# fam151b Family with sequence similarity 151 member B, Danio rerio

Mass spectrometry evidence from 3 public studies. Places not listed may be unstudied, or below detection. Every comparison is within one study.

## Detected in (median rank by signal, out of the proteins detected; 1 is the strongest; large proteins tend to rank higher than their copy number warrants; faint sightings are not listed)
  sperm [rank 1500 of 4700 (1 study)]
  larval trunk [rank 4500 of 6800 (1 study)]

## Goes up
  day 14 (stationary phase) vs day 8 (exponential phase) [zebrafish PAC2 embryonic cell line cultured cells]: 1.9× (n=4)